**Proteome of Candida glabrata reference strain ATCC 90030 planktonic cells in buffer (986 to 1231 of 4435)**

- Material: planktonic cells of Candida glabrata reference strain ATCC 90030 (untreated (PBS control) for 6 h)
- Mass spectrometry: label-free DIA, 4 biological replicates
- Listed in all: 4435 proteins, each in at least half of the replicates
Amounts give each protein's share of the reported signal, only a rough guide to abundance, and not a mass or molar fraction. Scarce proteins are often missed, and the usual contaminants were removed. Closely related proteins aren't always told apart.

rank	gene	accession	protein name	share (ppm)
986	CAGL0A01848g	Q6FY14	SED5-binding protein 3	100
987	CAGL0D01342g	Q6FWC1	General negative regulator of transcription subunit 5	100
988	PAN1	Q6FPQ7	Actin cytoskeleton-regulatory complex protein PAN1	100
989	CAGL0M12617g	Q6FIQ3	RanBD1 domain-containing protein	100
990	CAGL0L04334g	Q6FLD1	37S ribosomal protein PET123, mitochondrial	100
991	CAGL0A04807g	Q6FXT9	PCI domain-containing protein	100
992	SEC242	Q6FWD3	Protein transport protein SEC24-2	100
993	HXT5	Q6FY15	Major facilitator superfamily (MFS) profile domain-containing protein	100
994	MHR1	Q6FSD7	Large ribosomal subunit protein mL67	100
995	CAGL0G03751g	Q6FTB7	Uncharacterized protein	100
996	SSR1	Q6FRS0	CFEM domain-containing protein	100
997	CAGL0G06072g	Q6FT18	Inactive metallocarboxypeptidase ECM14	100
998	CAGL0G07205g	Q6FSX0	Large ribosomal subunit protein uL4m	100
999	CAGL0I04202g	Q6FQR3	Ran-specific GTPase-activating protein 30	100
1000	CAGL0K06017g	Q6FMR0	GTP-binding protein YPT6	100
1001	CAGL0G08272g	Q6FSS1	T-complex protein 1 subunit zeta	100
1002	CAGL0B03993g	Q6FXQ1	dihydroxy-acid dehydratase	100
1003	CAGL0K11968g	Q6FM09	3-hydroxyisobutyryl-CoA hydrolase	100
1004	CAGL0J03432g	Q6FPJ1	non-specific serine/threonine protein kinase	100
1005	CAGL0B04037g	Q6FXP9	Peptidyl-prolyl cis-trans isomerase	100
1006	CAGL0I03410g	Q6FQU8	DNA ligase	100
1007	CAGL0M07513g	Q6FJB9	Large ribosomal subunit protein mL44	100
1008	SEC232	Q6FSI6	Protein transport protein SEC23-2	100
1009	CAGL0H03861g	Q6FS32	RRM domain-containing protein	100
1010	CAGL0B00396g	Q6FX67	MICOS complex subunit MIC10	100
1011	CAGL0E05742g	Q6FV06	Signal recognition particle subunit SRP72	100
1012	NIP1	Q6FIJ6	Eukaryotic translation initiation factor 3 subunit C	99
1013	DPH5	Q6FXK9	Diphthine methyl ester synthase	99
1014	CAGL0L06490g	Q6FL37	Prohibitin	99
1015	CAGL0D05896g	Q6FVS9	LsmAD domain-containing protein	98
1016	CAGL0K02827g	Q6FN46	Uncharacterized protein	98
1017	CAGL0M00374g	Q6FK83	Sulfite reductase	98
1018	CAGL0D06314g	Q6FVR4	MIF4G domain-containing protein	98
1019	CAGL0F07535g	Q6FTZ9	Serine aminopeptidase S33 domain-containing protein	98
1020	CAGL0D00924g	Q6FWE0	Intracellular protein transport protein USO1	97
1021	CAGL0B00814g	Q6FX90	LAS seventeen-binding protein 5	97
1022	CAGL0J11440g	Q6FNI4	Importin subunit alpha	97
1023	CAGL0M01298g	Q6FK43	GPI-anchor transamidase	97
1024	CAGL0G07425g	Q6FSW0	AMP deaminase	97
1025	CAGL0G03443g	Q6FTD1	Importin N-terminal domain-containing protein	97
1026	CAGL0L03806g	Q6FLF5	RRM domain-containing protein	97
1027	CAGL0L03542g	Q6FLG7	Large ribosomal subunit protein bL21m	97
1028	CAGL0I10472g	Q6FPZ9	Prohibitin	97
1029	CAGL0L09108g	Q6FKS3	2-methylcitrate dehydratase	96
1030	CAGL0L10582g	Q6FKL7	Mannosyl-oligosaccharide glucosidase	96
1031	CAGL0G02497g	Q6FTH3	Uncharacterized protein	96
1032	CAGL0F00539g	Q6FUU7	T-complex protein 1 subunit epsilon	96
1033	CAGL0E04664g	Q6FV53	ER membrane protein complex subunit 10	96
1034	SPE4	Q6FJP6	PABS domain-containing protein	96
1035	CAGL0F06039g	Q6FU60	Transcriptional coactivator p15 (PC4) C-terminal domain-containing protein	96
1036	SNQ2	Q6FQN3	ABC multidrug transporter SNQ2	95
1037	DBP9	Q6FUA6	ATP-dependent RNA helicase DBP9	95
1038	VAC8	Q6FJV1	Vacuolar protein 8	95
1039	SHE10	Q6FQR7	Outer spore wall assembly protein SHE10	95
1040	CAGL0L02651g	Q6FLK8	Dipeptidyl aminopeptidase A	95
1041	SLC1	Q6FQR8	1-acyl-sn-glycerol-3-phosphate acyltransferase	95
1042	CAGL0J04928g	Q6FPC4	ATP-dependent RNA helicase DOB1	95
1043	CAGL0L07370g	Q6FKZ6	UDP-N-acetylglucosamine diphosphorylase	95
1044	CAGL0C05027g	Q6FWK2	Choline/carnitine acyltransferase domain-containing protein	95
1045	YOR1	Q6FTR9	Oligomycin resistance ATP-dependent permease YOR1	94
1046	CAGL0F06809g	Q6FU30	protein-tyrosine-phosphatase	94
1047	CAGL0I08305g	Q6FQ85	Choline/carnitine acyltransferase domain-containing protein	94
1048	MZM1	Q6FT82	Mitochondrial zinc maintenance protein 1, mitochondrial	94
1049	CAGL0G03707g	Q6FTB9	Arf-GAP domain-containing protein	94
1050	YFH1	Q6FJK3	ferroxidase	94
1051	CAGL0F06061g	Q6FU59	NADP-dependent oxidoreductase domain-containing protein	94
1052	CAGL0M12122g	Q6FIS5	Ribosome-interacting GTPase 1	94
1053	CAGL0M03399g	Q6FJU9	UBC core domain-containing protein	94
1054	SNF7	Q6FW96	Vacuolar-sorting protein SNF7	94
1055	CAGL0I07579g	Q6FQB6	Tryptophan--tRNA ligase, cytoplasmic	93
1056	CAGL0A04191g	Q6FY86	Protein transport protein Sec61 subunit beta	93
1057	SPT16	Q6FWT4	FACT complex subunit SPT16	93
1058	NUC1	Q6FQG8	Endonuclease	93
1059	CAGL0I09218g	Q6FQ47	RHO GTPase-activating protein RGD1	93
1060	CAGL0M12210g	Q6FIS1	BolA-like protein	93
1061	CAGL0M11374g	Q6FIV9	SWI/SNF complex subunit SWI3	93
1062	CAGL0I06985g	Q6FQE1	Fe repressor of activation 2	93
1063	CAGL0K06325g	Q6FMP6	Inner nuclear membrane protein SRC1	93
1064	GEM1	Q6FIR8	Mitochondrial Rho GTPase 1	92
1065	CAGL0D01958g	Q6FW95	Succinate dehydrogenase cytochrome B subunit, mitochondrial	92
1066	CAGL0L00957g	Q6FLS9	J domain-containing protein	92
1067	CAGL0I08195g	Q6FQ90	Guanine nucleotide-binding protein alpha-2 subunit	92
1068	CAGL0F02365g	Q6FUM1	Factor arrest protein 7	92
1069	CAGL0E03872g	Q6FV89	Golgi SNAP receptor complex member 1	92
1070	SRB7	Q6FNK3	Mediator of RNA polymerase II transcription subunit 21	92
1071	CAGL0K01177g	Q6FNB9	Prefoldin subunit 3	91
1072	CAGL0K05643g	Q6FMS3	G1-specific transcriptional repressor WHI5	91
1073	CAGL0A03058g	Q6FYB5	Rho-GAP domain-containing protein	91
1074	ASF1	Q6FL84	Histone chaperone ASF1	91
1075	CAGL0I01188g	Q6FR38	Septin-type G domain-containing protein	91
1076	CAGL0M10637g	Q6FIY5	54S ribosomal protein L50, mitochondrial	91
1077	CAGL0I02750g	Q6FQX4	Protein BZZ1	91
1078	CAGL0I02376g	Q6FQY9	Nucleolar protein 19	91
1079	CAGL0J00649g	Q6FPV4	Homoserine kinase	91
1080	RPD3	Q6FXA7	Histone deacetylase	90
1081	CAGL0L06930g	Q6FL16	Small EDRK-rich factor-like N-terminal domain-containing protein	90
1082	CAGL0J09372g	Q6FNS7	Adenosine 5'-monophosphoramidase HNT1	90
1083	CAGL0B02755g	B4UMX6	Uncharacterized protein	90
1084	CAGL0J04114g	Q6FPG0	Mitochondrial 2-oxodicarboxylate carrier 1	90
1085	BNA3	Q6FPB5	Aminotransferase class I/classII large domain-containing protein	90
1086	CAGL0D02046g	Q6FW91	COX assembly mitochondrial protein	90
1087	LIP1	Q6FIK6	Ceramide synthase subunit LIP1	90
1088	CAGL0K01023g	Q6FNC5	37S ribosomal protein MRP13, mitochondrial	90
1089	DHH1	Q6FQU5	ATP-dependent RNA helicase DHH1	89
1090	CAGL0L06248g	Q6FL47	Uncharacterized protein	89
1091	HXT4/6/7	Q6FY41	Major facilitator superfamily (MFS) profile domain-containing protein	89
1092	GAL83	Q6FY65	Association with the SNF1 complex (ASC) domain-containing protein	89
1093	POX1	Q6FY63	Acyl-coenzyme A oxidase	89
1094	CAGL0C04609g	Q6FWL9	Ubiquitin carboxyl-terminal hydrolase	89
1095	CAGL0I06270g	Q6FQH1	Cytochrome b-c1 complex subunit 8	88
1096	CAGL0M03531g	Q6FJU5	Coatomer subunit gamma	88
1097	CAGL0F00275g	Q6FUV8	Septin-type G domain-containing protein	88
1098	CAGL0A02816g	Q6FY54	NADP-dependent oxidoreductase domain-containing protein	88
1099	NCP1	Q6FVZ9	NADPH--cytochrome P450 reductase	88
1100	CAGL0G07931g	Q6FST7	37S ribosomal protein S12, mitochondrial	88
1101	CAGL0J10692g	Q6FNL8	Protein phosphatase	88
1102	DTD1	Q6FT39	D-aminoacyl-tRNA deacylase	88
1103	CAGL0J09548g	Q6FNS0	ARID domain-containing protein	87
1104	CAGL0E03520g	Q6FVA4	RNase III domain-containing protein	87
1105	CAGL0D01496g	Q6FWB4	Core domain-containing protein	87
1106	END3	Q6FP98	Actin cytoskeleton-regulatory complex protein END3	87
1107	KRE2	Q6FRM5	Uncharacterized protein	87
1108	MSS116	Q6FU81	ATP-dependent RNA helicase MSS116, mitochondrial	87
1109	CAGL0M10439g	Q6FIZ3	Trehalase	87
1110	CAGL0I09009g	Q6FQ56	Histidinol-phosphatase	87
1111	CAGL0J05346g	Q6FPA7	RCC1-like domain-containing protein	87
1112	CAGL0C03003g	Q6FWT6	Uncharacterized protein	86
1113	CAGL0F06237g	Q6FU54	MADS-box domain-containing protein	86
1114	SEC61	Q6FRY3	Protein transport protein SEC61 subunit alpha	86
1115	SNF2	Q6FJN8	Transcription regulatory protein SNF2	86
1116	CAGL0G02013g	Q6FTJ5	Altered inheritance rate of mitochondria protein 29	86
1117	CAGL0B03333g	Q6FXJ9	RNA polymerase II-associated protein 1	86
1118	PRO3	Q6FQ86	Pyrroline-5-carboxylate reductase	86
1119	MSC3	Q6FX33	Meiotic sister-chromatid recombination protein 3	86
1120	CAGL0F05269g	Q6FU93	Cell division control protein 42	86
1121	PAM18	Q6FPU1	Mitochondrial import inner membrane translocase subunit TIM14	86
1122	GAS1	Q6FTR7	1,3-beta-glucanosyltransferase	86
1123	CAGL0K11528g	Q6FM27	Apurinic-apyrimidinic endonuclease 1	86
1124	TMA22	Q6FXQ4	Translation machinery-associated protein 22	86
1125	CAGL0F03663g	Q6FUG5	54S ribosomal protein L40, mitochondrial	85
1126	CAGL0B02299g	Q6FXF7	Transcription initiation factor TFIID subunit 8	85
1127	CAGL0A04389g	Q6FXT1	COX assembly mitochondrial protein	85
1128	ISW1	Q6FWZ6	ISWI chromatin-remodeling complex ATPase ISW1	85
1129	RPB1	Q6FQS9	DNA-directed RNA polymerase subunit	85
1130	CAGL0J02750g	Q6FPM0	J domain-containing protein	85
1131	CAGL0I08965g	Q6FQ58	SH3 domain-containing protein	85
1132	RPH1	Q6FKG0	DNA damage-responsive transcriptional repressor RPH1	84
1133	CAGL0H04323g	Q6FS11	ENTH domain-containing protein	84
1134	CAGL0G01672g	Q6FTL1	PCI domain-containing protein	84
1135	CBR1	Q6FLT3	NADH-cytochrome b5 reductase 1	84
1136	CAGL0E00803g	Q6FVM1	SHSP domain-containing protein	84
1137	MAS1	Q6FS80	mitochondrial processing peptidase	84
1138	CAGL0M08162g	Q6FJ94	Protein CASP	84
1139	CAGL0L12254g	Q6FKE3	Glutamate pyruvate transaminase	84
1140	CAGL0K05335g	Q6FMT7	Actin-related protein 7	84
1141	CAGL0F01727g	Q6FUP7	Exonuclease domain-containing protein	83
1142	CAGL0D01826g	Q6FW99	eIF-2-alpha kinase activator GCN1	83
1143	CAGL0I01298g	Q6FR33	aspartyl aminopeptidase	83
1144	CAGL0J09724g	Q6FNR2	54S ribosomal protein L11, mitochondrial	83
1145	HMT1	Q6FQN9	Uncharacterized protein	83
1146	SEC26	Q6FM46	Coatomer subunit beta	83
1147	CAGL0L03784g	Q6FLF6	Nucleoporin NUP1	83
1148	CAGL0G08690g	Q6FSQ4	NADPH-dependent 1-acyldihydroxyacetone phosphate reductase	83
1149	CAGL0L08294g	Q6FKV7	Dystroglycan-type cadherin-like domain-containing protein	83
1150	CAGL0G07535g	Q6FSV5	Ribosome biogenesis regulatory protein	82
1151	CAGL0L05258g	Q6FL91	Sulfiredoxin	82
1152	TRX3	Q6FVN1	Thioredoxin domain-containing protein	82
1153	CAGL0J10032g	Q6FNP8	Nucleolar protein 2	82
1154	CAGL0C00429g	Q6FX44	V-SNARE coiled-coil homology domain-containing protein	82
1155	AIM18	Q6FW60	Altered inheritance of mitochondria protein 18, mitochondrial	82
1156	NCE103	Q6FTL6	Carbonic anhydrase	82
1157	ILV1	Q6FQM1	Threonine dehydratase	82
1158	CAGL0L11440g	Q6FKH9	Tricalbin-3	82
1159	LYS1	Q6FU27	Saccharopine dehydrogenase [NAD(+), L-lysine-forming]	82
1160	CAGL0J05742g	Q6FP89	CAP-Gly domain-containing protein	82
1161	TPD3	Q6FUS9	Protein phosphatase PP2A regulatory subunit A	81
1162	CAGL0L03289g	Q6FLH9	Uncharacterized protein	81
1163	MET13	Q6FU20	MTHFR SAM-binding regulatory domain-containing protein	81
1164	CAGL0G09691g	Q6FSL3	Phosphoserine aminotransferase	81
1165	RSM10	Q6FM05	Small ribosomal subunit protein uS10m	80
1166	CAGL0I03036g	Q6FQW1	Large ribosomal subunit protein uL15/eL18 domain-containing protein	80
1167	RPB5	Q6FQA6	DNA-directed RNA polymerases I, II, and III subunit RPABC1	80
1168	CAGL0K00429g	Q6FNF1	GPN-loop GTPase	80
1169	CAGL0J00473g	Q6FPW2	Proteasome-interacting protein CIC1	80
1170	CAGL0L09647g	Q6FKQ3	Uncharacterized protein	80
1171	CAGL0K04323g	Q6FMY1	Uncharacterized protein	80
1172	SIN3	Q6FVE7	Histone deacetylase interacting domain-containing protein	79
1173	CAGL0J02838g	Q6FPL7	Small ribosomal subunit protein bS18m	79
1174	CAGL0K07436g	Q6FMK0	Citrate/oxoglutarate carrier protein	79
1175	CAGL0A00803g	Q6FXX7	Uncharacterized protein	79
1176	CAGL0I09306g	Q6FQ43	GTP-binding protein YPT10	79
1177	CAGL0F00253g	Q6FUV9	Multifunctional tryptophan biosynthesis protein	79
1178	HEM2	O42768	Delta-aminolevulinic acid dehydratase	79
1179	MEU1	Q6FW39	S-methyl-5'-thioadenosine phosphorylase	79
1180	CAGL0G07513g	Q6FSV6	Protein ATP12, mitochondrial	79
1181	CAGL0D05808g	Q6FVT2	dynamin GTPase	79
1182	CAGL0H04565g	Q6FS01	37S ribosomal protein MRP21, mitochondrial	78
1183	CAGL0M04829g	Q6FJN7	rRNA biogenesis protein RRP5	78
1184	MED8	Q6FJM0	Mediator of RNA polymerase II transcription subunit 8	78
1185	CAGL0F06501g	Q6FU44	Arginine biosynthesis bifunctional protein ArgJ, mitochondrial	78
1186	CAGL0D05016g	Q6FVW5	Ribosomal RNA-processing protein 15	78
1187	AIM24	Q6FJ45	Altered inheritance of mitochondria protein 24, mitochondrial	78
1188	CAGL0E00847g	Q6FVM0	SEC7 domain-containing protein	78
1189	ALD5	Q6FPK0	Aldehyde dehydrogenase 5, mitochondrial	78
1190	CAGL0E01265g	Q6FVK1	PH domain-containing protein	77
1191	CAGL0M03333g	Q6FJV2	Enhancer of mRNA-decapping protein 3	77
1192	CAGL0F08723g	Q6FTU6	ethanolamine-phosphate cytidylyltransferase	77
1193	CAGL0J04510g	Q6FPE2	Cell division control protein 73 C-terminal domain-containing protein	77
1194	CAGL0E03113g	Q6FVC0	Ras-related protein RSR1	77
1195	JIP5	Q6FQG2	WD repeat-containing protein JIP5	76
1196	GYP7	Q6FWI1	GTPase-activating protein GYP7	76
1197	CAGL0H02585g	Q6FS86	Glutamate decarboxylase	76
1198	CAGL0G03113g	Q6FTE6	Exosome complex component RRP46	76
1199	CAGL0D03674g	Q6FW19	[NU+] prion formation protein 1	76
1200	CAGL0J01419g	Q6FPS1	Eisosome protein SEG1	76
1201	HAT2	Q6FXI8	Histone acetyltransferase type B subunit 2	75
1202	CAGL0J06468g	Q6FP57	Uncharacterized protein	75
1203	LYS12	Q6FTG9	homoisocitrate dehydrogenase	75
1204	TIM50	Q6FRX4	Mitochondrial import inner membrane translocase subunit TIM50	75
1205	CAGL0J06930g	Q6FP37	37S ribosomal protein MRP51, mitochondrial	75
1206	CAGL0J08679g	Q6FNV9	C3H1-type domain-containing protein	75
1207	CDC123	Q6FNU7	Cell division cycle protein 123	74
1208	CAGL0I10923g	Q6FPY0	Lipoyl synthase, mitochondrial	74
1209	CAGL0I05434g	Q6FQK9	Transcription initiation factor IIA subunit 2	74
1210	CAGL0L08602g	Q6FKU4	DHHA2 domain-containing protein	74
1211	CAGL0M08382g	Q6FJ84	Ribosomal protein/NADH dehydrogenase domain-containing protein	74
1212	CAGL0E04752g	Q6FV50	UBC core domain-containing protein	74
1213	CAGL0L04312g	Q6FLD2	proteasome endopeptidase complex	74
1214	CAGL0I02090g	Q6FR02	Kelch repeat-containing protein 1	74
1215	CAGL0H01089g	Q6FSE7	Inositol-1-monophosphatase	73
1216	NTE1	Q6FKJ1	Lysophospholipase NTE1	73
1217	CAGL0K09768g	Q6FMA1	Small ribosomal subunit protein uS4m	73
1218	CAGL0K01991g	Q6FN82	SAM-dependent MTase RsmB/NOP-type domain-containing protein	73
1219	CAGL0M04763g	Q6FJN9	AMMECR1 domain-containing protein	73
1220	CAGL0I05412g	Q6FQL0	Nucleoporin NUP120	73
1221	CAGL0F04697g	Q6FUB9	Uncharacterized protein	73
1222	CAGL0G06666g	Q6FSZ4	DNA polymerase	73
1223	CAGL0K01837g	Q6FN89	3-oxo-5-alpha-steroid 4-dehydrogenase C-terminal domain-containing protein	73
1224	YHB1	Q6FL28	nitric oxide dioxygenase	73
1225	CAGL0C03531g	Q6FWR4	Multifunctional methyltransferase subunit trm112	73
1226	ERG9	Q9HGZ6	Squalene synthase	73
1227	ERG26	Q6FTQ4	Sterol-4-alpha-carboxylate 3-dehydrogenase ERG26, decarboxylating	73
1228	CAGL0I10582g	Q6FPZ4	Transport and Golgi organization protein 2	73
1229	CAGL0G08129g	Q6FSS8	DNA mismatch repair protein	73
1230	CAGL0G05401g	F2Z6C1	RRM domain-containing protein	72
1231	IML2	Q6FJV9	Inclusion body clearance protein IML2	72